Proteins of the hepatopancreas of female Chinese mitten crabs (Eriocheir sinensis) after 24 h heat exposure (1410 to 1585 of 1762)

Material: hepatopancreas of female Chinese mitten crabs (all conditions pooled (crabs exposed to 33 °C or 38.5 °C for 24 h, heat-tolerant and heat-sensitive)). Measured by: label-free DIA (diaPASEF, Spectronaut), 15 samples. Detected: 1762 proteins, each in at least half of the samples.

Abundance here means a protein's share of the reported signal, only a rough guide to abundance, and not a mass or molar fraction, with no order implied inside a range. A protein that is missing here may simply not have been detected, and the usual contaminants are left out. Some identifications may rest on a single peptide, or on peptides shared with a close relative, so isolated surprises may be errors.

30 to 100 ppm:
id	name	matched_species
Abl	XP_045126850.1 LOW QUALITY PROTEIN: tyrosine-protein kinase Abl-like	Portunus trituberculatus
Agmo	KAG0727017.1 Alkylglycerol monooxygenase	Chionoecetes opilio
Ap1m1	XP_042878489.1 AP-1 complex subunit mu-1-like	Penaeus japonicus
At3g61400	KAG0726489.1 Gibberellin 2-beta-dioxygenase 3	Chionoecetes opilio
beta-Spec	XP_045122396.1 spectrin beta chain-like isoform X16	Portunus trituberculatus
BMPR2	XP_045118076.1 bone morphogenetic protein receptor type-2-like isoform X4	Portunus trituberculatus
CaMKII	XP_045104270.1 calcium/calmodulin-dependent protein kinase type II alpha chain-like isoform X6	Portunus trituberculatus
CARMIL1	XP_045104861.1 F-actin-uncapping protein LRRC16A-like isoform X4	Portunus trituberculatus
CHMP3	XP_045110654.1 charged multivesicular body protein 3-like isoform X1	Portunus trituberculatus
Ciao2a	XP_042218301.1 cytosolic iron-sulfur assembly component 2A-like isoform X2	Homarus americanus
Crk	XP_037785369.1 adapter molecule Crk-like isoform X2	Penaeus monodon
DGAT1	AXY87506.1 diacylglycerol acyltransferase 1	Eriocheir sinensis
DLD	XP_045111171.1 dihydrolipoyl dehydrogenase, mitochondrial-like	Portunus trituberculatus
DNAJA2	XP_045135729.1 dnaJ homolog subfamily A member 2-like	Portunus trituberculatus
EEFSEC	XP_045129904.1 LOW QUALITY PROTEIN: selenocysteine-specific elongation factor-like	Portunus trituberculatus
EIF2S3	XP_042224156.1 eukaryotic translation initiation factor 2 subunit 3-like	Homarus americanus
faf2	XP_042235432.1 FAS-associated factor 2-like	Homarus americanus
FAXDC2	XP_045132717.1 fatty acid hydroxylase domain-containing protein 2-like	Portunus trituberculatus
GA21225	XP_045102389.1 LOW QUALITY PROTEIN: zinc finger CCCH domain-containing protein 15 homolog	Portunus trituberculatus
Gda	XP_045109654.1 LOW QUALITY PROTEIN: guanine deaminase-like	Portunus trituberculatus
GK	XP_045132251.1 glycerol kinase-like	Portunus trituberculatus
Gpat4	KAG0718650.1 Glycerol-3-phosphate acyltransferase 3	Chionoecetes opilio
HECTD1	XP_045131786.1 E3 ubiquitin-protein ligase HECTD1-like isoform X6	Portunus trituberculatus
Lamp1	XP_045127428.1 lysosome-associated membrane glycoprotein 1-like	Portunus trituberculatus
MALRD1	XP_045121619.1 MAM and LDL-receptor class A domain-containing protein 2-like isoform X2	Portunus trituberculatus
metap1	XP_045117945.1 methionine aminopeptidase 1-like isoform X6	Portunus trituberculatus
mthl1	XP_045131346.1 G-protein coupled receptor Mth2-like	Portunus trituberculatus
Myef2	XP_045136713.1 myelin expression factor 2-like isoform X1	Portunus trituberculatus
Naprt	XP_045123168.1 nicotinate phosphoribosyltransferase-like	Portunus trituberculatus
ncbi_126981281	XP_045112212.1 uncharacterized protein LOC123505155	Portunus trituberculatus
ncbi_126981297	XP_045111877.1 protein phosphatase 1 regulatory subunit 14C-like isoform X1	Portunus trituberculatus
ncbi_126983331	XP_045118418.1 serine-rich adhesin for platelets-like	Portunus trituberculatus
ncbi_126989719	XP_045121619.1 MAM and LDL-receptor class A domain-containing protein 2-like isoform X2	Portunus trituberculatus
ncbi_126992984	XP_045114323.1 mucin-5AC-like isoform X1	Portunus trituberculatus
ncbi_126996144	XP_045121131.1 uncharacterized protein LOC123510239 isoform X1	Portunus trituberculatus
ncbi_126996751	XP_045124192.1 neprilysin-like isoform X2	Portunus trituberculatus
ncbi_127004376	XP_045103399.1 shootin-1-like isoform X1	Portunus trituberculatus
ncbi_127004393	XP_045104653.1 ectoine dioxygenase-like isoform X1	Portunus trituberculatus
ncbi_127006668	XP_045122218.1 LOW QUALITY PROTEIN: uncharacterized protein LOC123510845	Portunus trituberculatus
ncbi_127009073	XP_045137551.1 uncharacterized protein LOC123519919	Portunus trituberculatus
ncbi_127009724	XP_045135702.1 uncharacterized protein LOC123518765	Portunus trituberculatus
NDRG3	XP_045105336.1 protein NDRG3-like isoform X1	Portunus trituberculatus
NDUFV2	XP_045126967.1 NADH dehydrogenase [ubiquinone] flavoprotein 2, mitochondrial-like	Portunus trituberculatus
NUDT21	XP_042231848.1 cleavage and polyadenylation specificity factor subunit 5-like	Homarus americanus
NUP107	XP_045135872.1 nuclear pore complex protein Nup107-like isoform X1	Portunus trituberculatus
Osbpl11	XP_045132881.1 oxysterol-binding protein-related protein 11-like isoform X1	Portunus trituberculatus
ost-1	XP_045123782.1 SPARC-like	Portunus trituberculatus
PARP2	XP_045118150.1 poly	Portunus trituberculatus
PHF10	XP_045118015.1 titin homolog	Portunus trituberculatus
Pmpca	XP_045104172.1 mitochondrial-processing peptidase subunit alpha-like	Portunus trituberculatus
PRKAA2	AZZ65890.1 AMP-activated protein kinase alpha subunit	Gecarcinus lateralis
PRKAB1	AZZ65891.1 AMP-activated protein kinase beta subunit	Gecarcinus lateralis
Ranbp2	XP_045612091.1 E3 SUMO-protein ligase RanBP2-like isoform X2	Procambarus clarkii
RPL21	XP_045124012.1 60S ribosomal protein L21-like	Portunus trituberculatus
RpS21	XP_045597382.1 40S ribosomal protein S21-like isoform X2	Procambarus clarkii
sh3bp5l	XP_045123714.1 SH3 domain-binding protein 5 homolog isoform X1	Portunus trituberculatus
Slc12a2	ANJ60741.1 Na+/K+/2Cl- cotransporter	Scylla paramamosain
slc46a1	XP_045102776.1 solute carrier family 46 member 3-like	Portunus trituberculatus
TES	XP_045133806.1 LOW QUALITY PROTEIN: lipoma-preferred partner homolog	Portunus trituberculatus
Tnpo1	XP_045106319.1 transportin-1-like isoform X1	Portunus trituberculatus
Tom40	XP_045123320.1 mitochondrial import receptor subunit TOM40 homolog 1-like	Portunus trituberculatus
TRMT2A	XP_045102765.1 tRNA (uracil-5-)-methyltransferase homolog A-like	Portunus trituberculatus
Try3	XP_042222167.1 trypsin-like isoform X2	Homarus americanus
UFL1	KAG0725427.1 E3 UFM1-protein ligase 1	Chionoecetes opilio
WHRN	XP_045115855.1 flocculation protein FLO11-like isoform X1	Portunus trituberculatus
ZNRD2	XP_045106229.1 protein ZNRD2-like	Portunus trituberculatus

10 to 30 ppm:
gene_or_accession	name	organism
AAEL006169	AWI66593.1 cathepsin D	Eriocheir sinensis
Acbd3	XP_045102988.1 Golgi resident protein GCP60-like isoform X1	Portunus trituberculatus
ACBD5	XP_045129624.1 acyl-CoA-binding domain-containing protein 5-like isoform X1	Portunus trituberculatus
Arrb1	XP_045113816.1 beta-arrestin-1-like isoform X4	Portunus trituberculatus
atl	XP_045114283.1 atlastin-like isoform X2	Portunus trituberculatus
ATP2B3	XP_045116623.1 plasma membrane calcium-transporting ATPase 2-like isoform X7	Portunus trituberculatus
BCKDHA	XP_045111951.1 2-oxoisovalerate dehydrogenase subunit alpha, mitochondrial-like	Portunus trituberculatus
BPHL	KAG0710748.1 Valacyclovir hydrolase	Chionoecetes opilio
Chst8	XP_045137165.1 LOW QUALITY PROTEIN: carbohydrate sulfotransferase 11-like	Portunus trituberculatus
COPS7B	XP_045102903.1 COP9 signalosome complex subunit 7b-like isoform X1	Portunus trituberculatus
COX7A1	XP_042242359.1 cytochrome c oxidase subunit 7A2, mitochondrial-like	Homarus americanus
Creg1	KAG0714749.1 Protein CREG1	Chionoecetes opilio
CSNK1G1	XP_042227146.1 casein kinase I-like	Homarus americanus
CST3	XP_045138245.1 uncharacterized protein LOC123520220 isoform X1	Portunus trituberculatus
cyb561	XP_045113314.1 transmembrane ascorbate-dependent reductase CYB561-like	Portunus trituberculatus
CYP6K1	KAG0724962.1 Cytochrome P450 3A11	Chionoecetes opilio
Dpyd	XP_042224428.1 dihydropyrimidine dehydrogenase	Homarus americanus
Duox	AXN93676.1 dual oxidase	Scylla paramamosain
EHBP1	XP_045600175.1 EH domain-binding protein 1-like	Procambarus clarkii
eif3k	XP_045101022.1 eukaryotic translation initiation factor 3 subunit K-like	Portunus trituberculatus
Exoc6b	XP_042209484.1 exocyst complex component 6B-like isoform X1	Homarus americanus
Fam114a2	XP_045129710.1 protein FAM114A2-like	Portunus trituberculatus
FAS1	XP_045125587.1 fasciclin-1-like isoform X2	Portunus trituberculatus
fax	XP_045111674.1 failed axon connections-like isoform X2	Portunus trituberculatus
Flo1	KAG0711442.1 Flotillin-1	Chionoecetes opilio
FRMD3	XP_045121671.1 FERM domain-containing protein 5-like isoform X6	Portunus trituberculatus
gag-pol	KFM56688.1 Retrovirus-related Pol polyprotein from transposon 412, partial	Stegodyphus mimosarum
Galns	XP_045116883.1 LOW QUALITY PROTEIN: N-acetylgalactosamine-6-sulfatase-like	Portunus trituberculatus
glrx3	UHY14110.1 glutaredoxin 3	Scylla paramamosain
GOPC	XP_045116171.1 Golgi-associated PDZ and coiled-coil motif-containing protein-like isoform X3	Portunus trituberculatus
HGS	XP_045595607.1 hepatocyte growth factor-regulated tyrosine kinase substrate-like isoform X2	Procambarus clarkii
HGSNAT	XP_045121781.1 heparan-alpha-glucosaminide N-acetyltransferase-like	Portunus trituberculatus
Iswi	XP_042214025.1 chromatin-remodeling complex ATPase chain Iswi-like isoform X2	Homarus americanus
Itpr	XP_045110766.1 inositol 1,4,5-trisphosphate receptor type 1-like isoform X5	Portunus trituberculatus
Jafrac1	QIX12309.1 Peroxiredoxin	Eriocheir sinensis
Kif13a	XP_045131025.1 kinesin-like protein KIF13A isoform X4	Portunus trituberculatus
lark	XP_045124949.1 RNA-binding protein lark-like isoform X2	Portunus trituberculatus
Lrp2	KAG0711818.1 Sortilin-related receptor	Chionoecetes opilio
MAP1LC3C	XP_045105609.1 microtubule-associated proteins 1A/1B light chain 3C-like isoform X1	Portunus trituberculatus
Mbd4	XP_045130854.1 methyl-CpG-binding domain protein 4-like isoform X1	Portunus trituberculatus
Mhc	KAG0710435.1 Myosin heavy chain, muscle	Chionoecetes opilio
Micos10	XP_042215205.1 MICOS complex subunit Mic10-like	Homarus americanus
MICU3	XP_045101547.1 calcium uptake protein 2, mitochondrial-like isoform X1	Portunus trituberculatus
mocs3	XP_045116192.1 adenylyltransferase and sulfurtransferase MOCS3-like	Portunus trituberculatus
Mrpl40	KAG0710380.1 39S ribosomal protein L40, mitochondrial	Chionoecetes opilio
msto1	KAG0720520.1 Protein misato 1	Chionoecetes opilio
Mtarc2	XP_045105859.1 mitochondrial amidoxime reducing component 2-like	Portunus trituberculatus
Myo1e	XP_042888182.1 unconventional myosin-Ie-like isoform X1	Penaeus japonicus
ncbi_126980869	QID57932.1 proline-rich AKT1 substrate 1-like	Eriocheir sinensis
ncbi_126981124	XP_045137626.1 uncharacterized protein LOC123519949 isoform X2	Portunus trituberculatus
ncbi_126984863	XP_045115053.1 uncharacterized protein LOC123506781	Portunus trituberculatus
ncbi_126987674	XP_045135818.1 LOW QUALITY PROTEIN: uncharacterized protein LOC123518844	Portunus trituberculatus
ncbi_126989756	XP_045134079.1 uncharacterized protein LOC123517739	Portunus trituberculatus
ncbi_126990964	XP_045102675.1 oplophorus-luciferin 2-monooxygenase non-catalytic subunit-like	Portunus trituberculatus
ncbi_126998082		
ncbi_126998833	XP_045136106.1 LIM domain and actin-binding protein 1-like	Portunus trituberculatus
ncbi_127005484	XP_045107668.1 uncharacterized protein LOC123502581 isoform X1	Portunus trituberculatus
ncbi_127005924	XP_045133865.1 NADH dehydrogenase [ubiquinone] 1 alpha subcomplex subunit 11-like	Portunus trituberculatus
ncbi_127006676	XP_045122263.1 uncharacterized protein LOC123510877	Portunus trituberculatus
NCOA7	XP_045115826.1 uncharacterized protein LOC123507196 isoform X7	Portunus trituberculatus
NHP2	XP_045128195.1 H/ACA ribonucleoprotein complex subunit 2-like protein	Portunus trituberculatus
nonA	XP_045117168.1 hrp65 protein-like isoform X1	Portunus trituberculatus
Npc1	XP_037783418.1 NPC intracellular cholesterol transporter 1-like	Penaeus monodon
Nrg	XP_045131640.1 neuroglian-like isoform X1	Portunus trituberculatus
NUBP2	XP_045128031.1 cytosolic Fe-S cluster assembly factor NUBP2 homolog	Portunus trituberculatus
Nup98	XP_045106761.1 LOW QUALITY PROTEIN: nuclear pore complex protein Nup98-Nup96-like	Portunus trituberculatus
Pde11	XP_045109739.1 dual 3',5'-cyclic-AMP and -GMP phosphodiesterase 11-like isoform X6	Portunus trituberculatus
PDIA4	XP_045114213.1 protein disulfide-isomerase A4-like	Portunus trituberculatus
PFKFB3	XP_045136978.1 6-phosphofructo-2-kinase/fructose-2,6-bisphosphatase-like isoform X4	Portunus trituberculatus
Pgm1	XP_045125941.1 phosphoglucomutase-like	Portunus trituberculatus
PGRMC1	XP_045122208.1 membrane-associated progesterone receptor component 1-like	Portunus trituberculatus
Plekha3	XP_045132014.1 pleckstrin homology domain-containing family A member 3-like	Portunus trituberculatus
PLSCR2	XP_045101034.1 phospholipid scramblase 2-like isoform X1	Portunus trituberculatus
POLR2H	XP_045123077.1 DNA-directed RNA polymerases I, II, and III subunit RPABC3-like isoform X2	Portunus trituberculatus
PRPF18	XP_045121895.1 pre-mRNA-splicing factor 18-like	Portunus trituberculatus
PSME3	XP_045114089.1 proteasome activator complex subunit 3-like	Portunus trituberculatus
PZP	AYV97196.1 alpha-2 macroglobulin	Portunus trituberculatus
RBM12	XP_045116195.1 LOW QUALITY PROTEIN: uncharacterized protein LOC123507423	Portunus trituberculatus
Rbm17	XP_045106646.1 splicing factor 45-like	Portunus trituberculatus
RCC1	XP_045112948.1 regulator of chromosome condensation-like isoform X1	Portunus trituberculatus
Rnf25	XP_045121339.1 E3 ubiquitin-protein ligase RNF25-like	Portunus trituberculatus
rpl-11.2	XP_042230904.1 60S ribosomal protein L11-like	Homarus americanus
RpS15Aa	XP_045105842.1 40S ribosomal protein S15Aa	Portunus trituberculatus
Rrp9	XP_045101041.1 U3 small nucleolar RNA-interacting protein 2-like	Portunus trituberculatus
sau	XP_045114619.1 Golgi phosphoprotein 3 homolog sauron-like	Portunus trituberculatus
SCCPDH	XP_045130183.1 saccharopine dehydrogenase-like oxidoreductase	Portunus trituberculatus
sec23a	XP_045103628.1 protein transport protein Sec23A-like isoform X1	Portunus trituberculatus
SLC29A1	XP_042879367.1 equilibrative nucleoside transporter 1-like isoform X1	Penaeus japonicus
smarcb1	XP_045107257.1 LOW QUALITY PROTEIN: SWI/SNF-related matrix-associated actin-dependent regulator of chromatin subfamily B member 1-like	Portunus trituberculatus
SMARCC2	XP_045118231.1 SWI/SNF complex subunit SMARCC2-like	Portunus trituberculatus
SmF	XP_045112013.1 small nuclear ribonucleoprotein F-like	Portunus trituberculatus
Sms	XP_045125286.1 spermine synthase-like isoform X2	Portunus trituberculatus
Stk24	XP_045128828.1 germinal center kinase 1-like isoform X1	Portunus trituberculatus
STX10	XP_045111159.1 syntaxin-6-like isoform X1	Portunus trituberculatus
Sun1	XP_045132557.1 uncharacterized protein LOC123516893 isoform X2	Portunus trituberculatus
SXL	AHA33391.1 Sex-lethal	Eriocheir sinensis
Tcerg1	XP_045109633.1 transcription elongation regulator 1-like isoform X3	Portunus trituberculatus
TDRD3	XP_045101957.1 tudor domain-containing protein 3-like isoform X2	Portunus trituberculatus
timm10b	XP_045123911.1 mitochondrial import inner membrane translocase subunit Tim10 B-like	Portunus trituberculatus
tld	XP_045111427.1 multiple epidermal growth factor-like domains protein 6 isoform X2	Portunus trituberculatus
Tmprss9	XP_027223676.1 uncharacterized protein LOC113815862, partial	Penaeus vannamei
TOP1	XP_045115342.1 DNA topoisomerase I, mitochondrial-like isoform X2	Portunus trituberculatus
TRYP2	QIR83488.1 trypsin, partial	Helice tientsinensis
UBE2N	XP_042222908.1 ubiquitin-conjugating enzyme E2 N	Homarus americanus
v1g171563	XP_045119576.1 eukaryotic translation initiation factor 3 subunit G-like	Portunus trituberculatus
vps25	XP_045102986.1 vacuolar protein-sorting-associated protein 25-like	Portunus trituberculatus
Vps28	XP_045113120.1 vacuolar protein sorting-associated protein 28 homolog	Portunus trituberculatus
WASHC2A	XP_045127707.1 WASH complex subunit 2-like	Portunus trituberculatus
Yif1b	XP_045136331.1 protein YIF1B-B-like isoform X1	Portunus trituberculatus
ZC3H10	XP_045126777.1 LOW QUALITY PROTEIN: uncharacterized protein LOC123513592	Portunus trituberculatus